**Homo sapiens CCDC59 Thyroid transcription factor 1-associated protein 26**

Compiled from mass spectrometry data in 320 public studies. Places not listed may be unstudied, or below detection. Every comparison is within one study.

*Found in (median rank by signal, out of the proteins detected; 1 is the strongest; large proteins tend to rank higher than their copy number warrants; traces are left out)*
  Flp-In T-REx 293 cells [no. 1400 of 8300 (1 study)]
  RMG-1 cells [no. 860 of 2500 (1 study)]
  soleus muscle [no. 1400 of 5800 (1 study)]
  LPS141 cells [no. 1600 of 6600 (1 study)]
  CD4+ T cells [no. 2200 of 7700 (1 study)]
  PSN1 cells [no. 2400 of 8900 (1 study)]
  MO3.13 cells [no. 1100 of 1600 (1 study)]
  H460 cells [no. 2300 of 6500 (1 study)]
  neuroblastoma cells [no. 1800 of 3800 (1 study)]
  Kasumi-1 cells [no. 1600 of 3000 (1 study)]
  BE(2)-C cells [no. 2700 of 7400 (1 study)]
  HMy2.C1R cells [no. 2700 of 7700 (1 study)]
  OCI-AML2 cells [no. 2100 of 4400 (1 study)]
  KM12 cells [no. 2400 of 5500 (2 studies, 2300 to 2400)]
  HMC3 cells [no. 2900 of 8100 (2 studies, 2600 to 3200)]
  T-REx-293 cells [no. 3100 of 8900 (1 study)]
  embryoid bodies [no. 2800 of 7200 (1 study)]
  A431 cells [no. 2900 of 8000 (2 studies, 2500 to 3400)]
  RKO cells [no. 2800 of 7100 (4 studies, 2400 to 4000)]
  OV231 cells [no. 2800 of 7200 (1 study)]
  RC-K8 cells [no. 3000 of 7800 (1 study)]
  OMM2.3 cells [no. 2000 of 3300 (1 study)]
  A375 cells [no. 3000 of 7400 (6 studies, 1800 to 5000)]
  colon cancer cells [no. 2700 of 6100 (1 study)]
  mesenchymal stem cells [no. 2900 of 6800 (1 study)]
  KCNR cells [no. 3300 of 8700 (1 study)]
  hESC-derived organoids [no. 3000 of 7200 (1 study)]
  LUHMES cells [no. 2500 of 4700 (2 studies, 2200 to 2700)]
  OCI-AML3 cells [no. 2400 of 4300 (1 study)]
  DLD-1 cells [no. 3400 of 8900 (3 studies, 3300 to 4500)]
  SW1463 cells [no. 3300 of 8600 (1 study)]
  A549-ACE2 cells (Homo sapiens with Severe acute respiratory syndrome coronavirus 2) [no. 2700 of 5700 (2 studies, 2100 to 3300)]
  SK-N-BE(2) cells (Homo sapiens with Human alphaherpesvirus 3) [no. 2700 of 5600 (1 study)]
  HCT116 cells [no. 3000 of 6700 (15 studies, middle half 2800 to 3400)]
  BLM cells [no. 3200 of 7700 (1 study)]
  A549-ACE2 cells [no. 2800 of 5700 (2 studies, 2300 to 3300)]
  SK-MEL-239 cells [no. 2500 of 4700 (1 study)]
  HEK293T cells [no. 3100 of 6700 (20 studies, middle half 2400 to 3900)]
  LS174T cells [no. 2900 of 6000 (1 study)]
  LS180 cells [no. 3900 of 11000 (1 study)]
  SK-N-BE(2) cells [no. 3100 of 6600 (2 studies, 2700 to 3500)]
  SUM159PT cells [no. 3000 of 6400 (3 studies, 2500 to 4100)]
  SEM cells [no. 3400 of 8100 (1 study)]
  prostate cancer cells [no. 3800 of 9600 (1 study)]
  HEK293T cells (Homo sapiens with Severe acute respiratory syndrome coronavirus 2) [no. 2800 of 5200 (1 study)]
  SK-MEL-147 cells [no. 3400 of 8000 (1 study)]
  HepG2 cells [no. 3400 of 8000 (10 studies, middle half 2900 to 4000)]
  HAP1 cells [no. 3300 of 7200 (8 studies, middle half 2900 to 3800)]
  A549 cells (Homo sapiens with Influenza A virus) [no. 3600 of 8800 (2 studies, 3000 to 4300)]
  SU.86.86 cells [no. 3400 of 7900 (1 study)]
  293T cells (Homo sapiens with Severe acute respiratory syndrome coronavirus 2) [no. 3400 of 7600 (1 study)]
  iPSC-derived cardiomyocytes [no. 4100 of 11000 (1 study)]
  MEG-01 cells [no. 3300 of 7300 (2 studies, 3100 to 3600)]
  cancer cell lines [no. 3200 of 6900 (2 studies, 2200 to 4300)]
  SW620 cells [no. 3200 of 6800 (3 studies, 3100 to 4100)]
  KM12SM cells [no. 3200 of 6700 (1 study)]
  293T cells [no. 3400 of 7600 (1 study)]
  Jurkat cells [no. 3400 of 7500 (5 studies, 2400 to 3500)]
  trophectoderm-like cells [no. 3700 of 8600 (1 study)]
  T-ALL cells [no. 3400 of 7500 (1 study)]
  HEK293 cells [no. 3400 of 7100 (29 studies, middle half 2600 to 3900)]
  AML cells [no. 3300 of 6600 (1 study)]
  KYSE-270 cells [no. 3600 of 8300 (1 study)]
  Ramos cells [no. 3300 of 6800 (1 study)]
  PEO1 cells [no. 3200 of 6300 (1 study)]
  pancreatic cancer cells [no. 3200 of 6300 (3 studies, 2400 to 3500)]
  NCI-H2030 cells [no. 3200 of 6200 (1 study)]
  AsPC-1 cells [no. 3300 of 6700 (1 study)]
  MIA PaCa-2 cells [no. 3300 of 6500 (6 studies, 2100 to 4100)]
  Huh7 cells (Homo sapiens with Severe acute respiratory syndrome coronavirus 2) [no. 3100 of 5900 (2 studies, 2600 to 3700)]
  HT-1080 cells [no. 3800 of 8500 (2 studies)]
  MFM223 and MDA-MB-231 cells [no. 3400 of 6900 (1 study)]
  K562 cells [no. 3500 of 7100 (13 studies, middle half 3400 to 3900)]
  A2780 cells [no. 3600 of 7600 (2 studies, 3400 to 3800)]
  A375R cells [no. 3200 of 5600 (1 study)]
  KM12L4a cells [no. 3200 of 5600 (1 study)]
  induced pluripotent stem cells [no. 3800 of 7900 (10 studies, middle half 3100 to 3900)]
  MDA-MB-231 cells [no. 3800 of 8000 (6 studies, 3100 to 5500)]
  SW480 cells [no. 3600 of 6900 (7 studies, 2100 to 5400)]
  OVCAR-3 cells [no. 4000 of 8700 (2 studies, 3400 to 4600)]
  iPSC-derived dopaminergic neurons [no. 4000 of 8800 (1 study)]
  HT-29 cells [no. 3700 of 7500 (5 studies, 2100 to 5600)]
  U937 cells [no. 3300 of 5800 (2 studies, 2200 to 4400)]
  fibroblasts [no. 3800 of 7600 (1 study)]
  MD55A3 cells [no. 3800 of 7700 (1 study)]
  VL-17A cells [no. 3400 of 6100 (1 study)]
  22Rv1 cells [no. 3300 of 5500 (6 studies, 77 to 3800)]
  RD cells [no. 3900 of 7700 (2 studies, 3300 to 4500)]
  SH-SY5Y cells [no. 4100 of 8700 (7 studies, 3200 to 5400)]
  NALM-6 cells [no. 4000 of 8100 (1 study)]
  HEL cells [no. 3300 of 5500 (1 study)]
  MCF-7 cells [no. 3800 of 7200 (13 studies, middle half 3200 to 4100)]
  LNCaP AI cells [no. 3700 of 6700 (1 study)]
  Huh7 cells (Homo sapiens with MERS coronavirus) [no. 3700 of 6900 (1 study)]
  tumor pericytes [no. 3400 of 5600 (1 study)]
  RPMI-8226 cells [no. 3600 of 6200 (2 studies, 2900 to 4300)]
  Huh7 cells [no. 4000 of 7500 (8 studies, middle half 3800 to 4200)]
  CD8+ CAR-T cells [no. 3700 of 6400 (1 study)]
  MEL202 R625G-DEG cells [no. 4100 of 7900 (1 study)]
  KM12C cells [no. 3900 of 6800 (1 study)]
  HLE-B3 cells [no. 3200 of 4600 (1 study)]
  DAOY cells [no. 4000 of 7000 (1 study)]
  A549 cells [no. 4100 of 7600 (8 studies, middle half 3700 to 4500)]
  K029A cells [no. 3800 of 6600 (1 study)]
  MAST109 cells [no. 4500 of 8700 (1 study)]
  LS1034 cells [no. 4300 of 7900 (1 study)]
  Hs 578T cells [no. 3600 of 5800 (1 study)]
  PANC-1 cells [no. 4200 of 7800 (3 studies, 3700 to 4300)]
  EBC-1 cells [no. 4000 of 7100 (1 study)]
  MCF10A cells [no. 4000 of 6800 (4 studies, 3200 to 5600)]
  MelJuSo cells [no. 4000 of 6700 (1 study)]
  osteosarcoma cells [no. 4100 of 7100 (1 study)]
  CD4+CCR6- T cells [no. 3500 of 5000 (1 study)]
  pluripotent stem cells [no. 3700 of 5600 (1 study)]
  THP-1 cells [no. 3900 of 6200 (5 studies, 3100 to 4100)]
  NCI-H1975 cells [no. 4400 of 7900 (1 study)]
  foreskin fibroblasts [no. 4200 of 7200 (1 study)]
  1BR3-hTERT cells [no. 4300 of 7400 (1 study)]
  MDA-MB-468 cells [no. 5200 of 11000 (1 study)]
  SKOV3-IP1 cells [no. 4000 of 6300 (1 study)]
  iPSC-derived neurons [no. 4000 of 6300 (2 studies, 2400 to 5600)]
  cultured cancer cells [no. 4600 of 8300 (1 study)]
  MV4-11 cells [no. 4600 of 8400 (2 studies, 3800 to 5500)]
  HEL92.1.7 cells [no. 3900 of 5800 (1 study)]
  PC-3 cells [no. 4400 of 7500 (5 studies, 2600 to 5600)]
  NCI-H1568 cells [no. 4300 of 7200 (1 study)]
  SIG-M5 cells [no. 3900 of 5800 (1 study)]
  VCaP cells [no. 4300 of 7100 (1 study)]
  luminal progenitor cells [no. 3900 of 5800 (1 study)]
  JeKo-1 cells [no. 3800 of 5500 (1 study)]
  cervical squamous cell carcinoma cells [no. 4100 of 6300 (1 study)]
  PLB-985 cells [no. 4000 of 5900 (1 study)]
  Ishikawa cells [no. 4300 of 6800 (1 study)]
  SK-MEL-2 cells [no. 4200 of 6600 (1 study)]
  pericytes (Homo sapiens with Severe acute respiratory syndrome coronavirus 2) [no. 4200 of 6500 (1 study)]
  WM239A cells [no. 4400 of 7200 (1 study)]
  SNU-C5 cells (Homo sapiens with Escherichia coli) [no. 5000 of 9100 (1 study)]
  neural progenitor cells [no. 4500 of 7500 (2 studies, 4200 to 4800)]
  gastric cancer cell lines [no. 4500 of 7500 (1 study)]
  pericytes (Homo sapiens with Human immunodeficiency virus 1 with Severe acute respiratory syndrome coronavirus 2) [no. 4200 of 6500 (1 study)]
  cultured breast cell line [no. 4400 of 6900 (1 study)]
  SNU-C5 cells [no. 4700 of 8000 (1 study)]
  Flp-In 293 cells [no. 4600 of 7700 (1 study)]
  HaCaT cells (Homo sapiens with Human alphaherpesvirus 1) [no. 4000 of 5800 (1 study)]
  embryonic stem cells [no. 4800 of 8100 (4 studies, 3600 to 4900)]
  Huh7 cells (Homo sapiens with SARS coronavirus) [no. 4300 of 6500 (1 study)]
  1321N1 cells [no. 5600 of 11000 (1 study)]
  AGS cells [no. 4400 of 6500 (2 studies, 3600 to 5200)]
  OV81.2 cells [no. 4600 of 7200 (1 study)]
  ovarian clear cell carcinoma cells [no. 4300 of 6100 (1 study)]
  T47D cells [no. 4500 of 6900 (1 study)]
  ARPE-19 cells [no. 5000 of 8300 (1 study)]
  leukemic stem/progenitor cells [no. 4900 of 7800 (1 study)]
  iPSC-derived cardiac cells [no. 4600 of 6800 (1 study)]
  bone marrow mesenchymal stem cells [no. 4700 of 7100 (1 study)]
  OVCAR-8 cells [no. 4500 of 6600 (1 study)]
  pericytes [no. 4500 of 6500 (1 study)]
  fibroblasts (Homo sapiens with Human betaherpesvirus 5) [no. 4700 of 6900 (1 study)]
  mobilized peripheral blood CD34+ cells [no. 5100 of 8300 (1 study)]
  HaCaT cells [no. 5200 of 8400 (3 studies, 4000 to 6200)]
  lymphoma cell lines [no. 5400 of 9100 (1 study)]
  giant cell tumor of bone cells [no. 4800 of 7000 (1 study)]
  HEK293 Flp-In cells [no. 5300 of 8400 (1 study)]
  GAMG cells [no. 5000 of 7400 (1 study)]
  NCI-H929 cells [no. 5400 of 8500 (1 study)]
  Merkel cell carcinoma xenograft tumor (Homo sapiens with Mus musculus) [no. 6100 of 11000 (1 study)]
  U2OS cells [no. 5200 of 7800 (4 studies, 4600 to 6100)]
  MCF7 and T47D cells [no. 5100 of 7400 (1 study)]
  SK-MEL-28 cells [no. 6200 of 11000 (1 study)]
  cholangiocytes [no. 5200 of 7500 (1 study)]
  endothelial colony forming cells [no. 5600 of 8300 (1 study)]
  kidney tubular epithelial cells [no. 6100 of 9200 (1 study)]

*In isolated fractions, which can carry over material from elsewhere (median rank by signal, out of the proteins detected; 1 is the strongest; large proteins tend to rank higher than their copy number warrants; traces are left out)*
  HCT116 cells, nucleoli [no. 250 of 970 (1 study)]
  H1299 cells, nuclear inclusions [no. 720 of 3300 (1 study)]
  U2OS cells, chromatin [no. 750 of 3100 (1 study)]
  HEK293T cells, microsomes [no. 1200 of 6400 (1 study)]
  foreskin fibroblasts, nucleus [no. 1100 of 4500 (1 study)]

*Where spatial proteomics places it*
  nucleus [NCI-H1975 cells, NCI-H2009 cells, NCI-H727 cells, Flp-In 293 cells, HEK293 cells, CFBE41o- cells]
  nucleus, including nucleolus [HCC827 cells, NCI-H322 cells, U251 cells]

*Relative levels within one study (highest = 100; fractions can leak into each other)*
  autonomic ganglia cancer cell lines 100, pleura cancer cell lines 62, haematopoietic and lymphoid cancer cell lines 62, endometrium cancer cell lines 62, down to central nervous system cancer cell lines 31
  LCC2 cells 100, MCF7 cells 89, SK-BR-3 cells 72, HCC1937 cells 66, down to HCC70 cells 52
  MCF7 cells 100, CAL-51 cells 85, SUM149PT cells 78, T47D cells 73, down to HCC1419 cells 49
  induced pluripotent stem cells 100, embryoid bodies 87, foreskin fibroblasts 46
  SU.86.86 cells 100, KYSE-270 cells 89, COR-L24 cells 20, TT cells 14
  HuH-6 cells 100, HepG2 cells 91, HuH-1 cells 85, HLE cells 79, down to SNU-387 cells 17
  Jurkat cells 100, K562 cells 70, MCF7 cells 66, BLM cells 64, down to NCI-H1975 cells 35
  MIA PaCa-2 cells 100, AsPC-1 cells 87, PANC-1 cells 33, HPAC cells 23, down to SW1990 cells 12
  Huh-6 cells 100, HepG2 cells 91, HuH-1 cells 85, HLE cells 79, down to SNU-387 cells 17
  fractions of HEK293T cells: microsomes 100, REEP5-positive ER membrane vesicles 39, whole 36
  fractions of HEK293T cells: microsomes 100, SEC61b-positive ER membrane vesicles 38, whole 36

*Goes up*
  CR-1-31-B (10 nM, 36 h) vs DMSO [BRAF-inhibitor-resistant human A375R melanoma cells selected with PLX4032]: 1.8-fold (n=4)
  NS1 G184R vs NS1 G184 virus (S103/I106 background) [human A549 cells]: 2-fold (n=6)
  NS1 G184R vs NS1 G184 virus (F103/M106 background) [human A549 cells]: 2.8-fold (n=6)
  EBV infection (2 days) vs uninfected [primary B cells isolated from human peripheral blood and cultured]: 1.6-fold (n=3)
  EBV infection (4 days) vs uninfected [primary B cells isolated from human peripheral blood and cultured]: 1.5-fold (n=3)
  EBV infection (7 days) vs uninfected [primary B cells isolated from human peripheral blood and cultured]: 1.3-fold (n=3)
  invasive carcinoma vs FOXJ1-negative epithelium [laser-microdissected epithelial cells from human fallopian tube lesions and high-grade serous carcinoma]: 1.8-fold (n=6)
  MG132 (from 2 h after infection) vs no MG132, in vaccinia virus infection at 12 h [human HFFF-TERT fibroblasts]: 1.5-fold (n=3)
  narciclasine (24 h) vs DMSO [human HMC3 microglial cells]: 1.6-fold (n=3)
  50 µM mitragynine (24 h) vs DMSO vehicle [human HT-29 colorectal adenocarcinoma cells]: 1.9-fold (n=5)
  iPSC 201B7 vs parental dermal fibroblasts [human induced pluripotent stem cells 201B7 vs human dermal fibroblasts HDF1388 in culture]: 2.1-fold (n=3)
  day 7 of differentiation vs day 0 iPSCs [human Ff-I01 iPSCs differentiated into hepatocyte-like cells in 2D culture]: 1.6-fold (n=3)
  activation for 18 h vs unstimulated [human Jurkat T cells]: 1.6-fold (n=3)
  stimulation (anti-CD3/CD28, IL-12, IL-18, 18 h) vs IL-2 only [IL-2 expanded human MAIT cells isolated from blood and cultured]: 1.7-fold (n=4)
  JPH203 vs untreated [human MIA PaCa-2 pancreatic cancer cells]: 1.4-fold (n=3)
  ALKAL2 with lorlatinib vs ALKAL2 alone, 24 h [human NB1 neuroblastoma cells]: 1.5-fold (n=2)
  IFN-γ (48 h) vs no IFN-γ, both with negative control siRNA [human NCI-H1944 lung adenocarcinoma cells]: 1.4-fold (n=3)
  10 µM TBBPA vs DMSO (8 days) [in vitro differentiated human SGBS adipocytes]: 3.2-fold (n=4)
  H2O2 (60 min) vs untreated [chromatin fraction of human U2OS cells]: 2.5-fold (n=4)

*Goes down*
  PR8 wild-type influenza A virus infection vs mock [human A549 cells]: 1.5-fold (n=6)
  PR8 virus with NS1 F103/M106 infection vs mock [human A549 cells]: 2.4-fold (n=6)
  SARS-CoV-2 infection (24 h) vs mock [human Calu-3 cells]: 1.4-fold (n=3)
  cortical organoids (IDMA medium) vs undifferentiated iPSCs [10-week cortical organoids differentiated from human induced pluripotent stem cells vs human induced pluripotent stem cells (UCLiOO017-A-1 line)]: quantified only in iPSC (n=3)
  embryoid body differentiation vs undifferentiated stem cells [embryoid bodies differentiated from human HS980 embryonic stem cells vs human HS980 embryonic stem cells]: 1.6-fold (n=3)
  YRDC knockdown vs control knockdown, both in high threonine medium [human GSC456 glioblastoma stem cells]: 1.7-fold (n=4)
  AOX expression in COX6B1 knockout vs COX6B1 knockout [human HEK293 cells]: 1.5-fold (n=3)
  HK83 Δtle5 Δglh vs wild-type HK83, both with A. actinomycetemcomitans JP2 [immortalized human gingival keratinocyte HGEK-16 cells]: 2.3-fold (n=6)
  Inflachromene (5 days) vs untreated [proliferative early-passage human IMR90 lung fibroblasts]: 1.7-fold (n=3)
  Ngn2-induced neurons (18 days) vs hiPSCs [human hiPSC-derived Ngn2-induced neurons vs human hiPSCs]: 20-fold (n=2)
  day 7 of neuronal induction vs undifferentiated iPSCs [human iPSC-derived cells carrying doxycycline-inducible NGN2, cultured feeder-free]: 2.4-fold (n=3)
  day 14 of neuronal induction vs undifferentiated iPSCs [human iPSC-derived cells carrying doxycycline-inducible NGN2, cultured feeder-free]: 1.9-fold (n=3)
  day 17 of differentiation vs day 0 [human induced pluripotent stem cells differentiated into keratinocytes in culture]: 2.6-fold (n=5)
  day 7 of neuronal differentiation vs undifferentiated iPSCs [human KOLF2.1J iPSCs differentiated into neurons in culture]: 1.8-fold (n=5)
  day 10 of neuronal differentiation vs undifferentiated iPSCs [human KOLF2.1J iPSCs differentiated into neurons in culture]: 8.2-fold (n=5)
  day 14 of neuronal differentiation vs undifferentiated iPSCs [human KOLF2.1J iPSCs differentiated into neurons in culture]: quantified only in day 0 (n=5)
  day 28 of neuronal differentiation vs undifferentiated iPSCs [human KOLF2.1J iPSCs differentiated into neurons in culture]: 2-fold (n=5)
  day 5 vs day 0 of doxycycline-induced NGN3 differentiation [human NGN3-inducible iPSC-derived neurons (NGN3m line) differentiated in culture]: 1.8-fold (n=3)
  ATP6V1E1 knockdown vs non-targeting control [lysosomes isolated by Lyso-IP from human K562 CRISPRi cells (total lysosomal extract)]: 2.1-fold (n=3)
  LNCaP prostate cancer cells vs benign RWPE-1 cells, both in MEM [human LNCaP prostate cancer cells vs human RWPE-1 benign prostate epithelial cells]: 2.2-fold (n=3)
  10 nM R1881 vs ethanol vehicle [human LNCaP cells grown in charcoal-stripped serum medium]: 2.2-fold (n=3)
  day 15 of differentiation vs day 0, wild type [human LUHMES cells differentiated towards neurons in culture]: quantified only in WT day 0 (n=3)
  TGF-β1 (10 days) vs untreated [human MCF10A cells]: 1.8-fold (n=2)
  co-culture with neural progenitor cells vs spheroids alone [human MCF-7 breast cancer cells FACS-sorted from 3D spheroids]: 1.5-fold (n=4)
  cisplatin-resistant vs cisplatin-sensitive [human MDA-MB-231 triple-negative breast cancer cells]: 1.8-fold (n=3)
  palbociclib (7 days) vs DMSO, in serum-containing medium [human MDA-MB-231 breast cancer cells]: 2-fold (n=2)
  palbociclib (7 days) vs DMSO, serum-free medium for the last 24 h [human MDA-MB-231 breast cancer cells]: 1.7-fold (n=3)
  crenolanib plus HPI-1 combination vs DMSO control [human MOLM-14 acute myeloid leukemia cells]: 1.3-fold (n=3)
  wheldone (1 µM, 24 h) vs DMSO [human OV231 ovarian cancer cells]: 1.5-fold (n=3)
  500 nM brequinar (24 h) vs DMSO [human PaTu-8902 pancreatic cancer cells]: 2.1-fold (n=3)
  5 uM brequinar (24 h) vs DMSO [human PaTu-8902 pancreatic cancer cells]: 2.9-fold (n=3)
  500 nM brequinar (7 days) vs DMSO [human PaTu-8902 pancreatic cancer cells]: 3.5-fold (n=3)
  5 uM brequinar (7 days) vs DMSO [human PaTu-8902 pancreatic cancer cells]: 3.6-fold (n=3)
  500 nM brequinar (24 h) vs DMSO [human PaTu-8988T pancreatic cancer cells]: 1.4-fold (n=3)
  5 uM brequinar (24 h) vs DMSO [human PaTu-8988T pancreatic cancer cells]: 2.9-fold (n=3)
  PC3 prostate cancer cells vs benign RWPE-1 cells, both in MEM [human PC3 prostate cancer cells vs human RWPE-1 benign prostate epithelial cells]: 1.7-fold (n=3)
  STAU1 knockdown vs control [human RD embryonal rhabdomyosarcoma cells]: 1.6-fold (n=3)
  differentiated vs undifferentiated, wild type [human SH-SY5Y neuroblastoma cells]: 2-fold (n=3)
  MVA infection (4 h) vs mock-infected (4 h) [PMA-differentiated human THP-1 macrophages]: 1.6-fold (n=2)
  MVA infection (12 h) vs mock-infected (12 h) [PMA-differentiated human THP-1 macrophages]: 2.4-fold (n=2)
  MVA infection with cytosine arabinoside (12 h) vs mock-infected (12 h) [PMA-differentiated human THP-1 macrophages]: 2.2-fold (n=2)
  PMA-differentiated M0 macrophages vs undifferentiated THP-1 monocytes [PMA-differentiated human THP-1 macrophages vs human THP-1 cells]: 1.6-fold (n=3)
  temozolomide for 6 days vs untreated [human U251 glioblastoma cells under continuous temozolomide treatment]: 1.5-fold (n=5)
  temozolomide for 10 days vs untreated [human U251 glioblastoma cells under continuous temozolomide treatment]: 1.7-fold (n=5)
  DON vs untreated [human U937 promonocytic cells]: 1.8-fold (n=3)
  DON plus prostratin vs untreated [human U937 promonocytic cells]: 1.9-fold (n=3)

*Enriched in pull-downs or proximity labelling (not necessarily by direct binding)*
  modified AMANZI A RNA pull-down vs sense control RNA pull-down [RNA pull-downs from nuclear extract of human cultured cells]: 2.8-fold (n=3)
  unmodified AMANZI A RNA pull-down vs sense control RNA pull-down [RNA pull-downs from nuclear extract of human cultured cells]: 2.9-fold (n=3)
  anti-IGF2BP3 pull-down vs control IgG, DMSO vehicle [anti-IGF2BP3 or control IgG immunoprecipitates from human HCT116 cells]: quantified only in IGF2BP3 DMSO (n=3)
  anti-IGF2BP3 pull-down with RNase wash vs control IgG, DMSO vehicle [anti-IGF2BP3 or control IgG immunoprecipitates from human HCT116 cells]: quantified only in IGF2BP3 DMSO RNase (n=3)
  full-length RNPS1-UltraID vs NLS-UltraID control [streptavidin pull-downs of biotinylated proteins from human HEK293 Flp-In T-REx cells expressing Myc-UltraID constructs]: 19-fold (n=4)
  GlcNAz labeling vs no GlcNAz [GlcNAz click-chemistry pull-downs from human HEK293T cells]: 4.8-fold (n=3)
  organic solvent extraction followed by Ti4+-IMAC capture vs total cell lysate [human 293T cells]: 19-fold (n=3)
  CEP70 CC1-2 fragment pull-down vs RAF1 control pull-down [anti-FLAG pull-downs from human HEK293T cells transfected with N-terminal Strep-Flag-tagged constructs]: quantified only in CEP70 CC1-2 (n=6)
  FLAG-SpCas9 wild type pull-down vs FLAG empty vector [anti-FLAG pull-downs from human HEK293T cells]: quantified only in Cas9 WT (n=3)

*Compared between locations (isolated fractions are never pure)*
  nucleus vs cytosol, resting cells [Homo sapiens CD4+ T cells]: 4.1-fold higher (n=3)
  fibroblasts vs iPSCs [Homo sapiens]: 2.1-fold lower (n=3)
  foreskin fibroblasts vs H9 embryonic stem cells [Homo sapiens]: 1.4-fold lower (n=3)
  foreskin fibroblasts vs HS980 embryonic stem cells [Homo sapiens]: 1.6-fold lower (n=3)
  nuclear vs cytoplasmic fraction, mock-infected [Homo sapiens foreskin fibroblasts]: quantified only in Nucleus mock (n=3)
  immortalized HCMEC/D3 cells vs primary HBMVEC [Homo sapiens]: 1.8-fold higher (n=3)
  nuclear fraction vs cytoplasmic fraction [Homo sapiens HEK293F cells]: quantified only in nucleus input (n=4)
  microsomes vs cell lysate [human HEK293T cells expressing cleavable epitope-tagged REEP5]: 2.6-fold higher (n=3)
  microsomes vs cell lysate [human HEK293T cells expressing cleavable epitope-tagged SEC61b]: 2.6-fold higher (n=3)
  HepG2 cells vs PH5CH hepatocytes [Homo sapiens]: 1.5-fold higher (n=3)
  nucleus vs cytosol [human neural stem cells]: 1.6-fold higher (n=4)

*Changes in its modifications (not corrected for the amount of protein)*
  K68 acetylation (Q9P031): MS-275 (3 µM, 24 h) vs untreated [human HAP1 cells]: 1.5-fold lower (n=3)